I79_009214, DNA-directed RNA polymerase II subunit E in Cricetulus griseus [G3HF59]

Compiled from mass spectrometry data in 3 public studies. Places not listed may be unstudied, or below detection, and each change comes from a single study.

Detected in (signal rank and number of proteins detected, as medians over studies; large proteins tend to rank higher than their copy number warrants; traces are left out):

• CHO-K1 cells  #1600 of 4400 (3 studies, 1200 to 1600)
• CHO-K1GS cells  #1700 of 4700 (1 study)

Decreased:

• stationary phase (168 h) vs exponential growth phase (96 h) [non-antibody-producing CHO-K1GS cells grown in shake-flask culture]: 1.5x (n=4)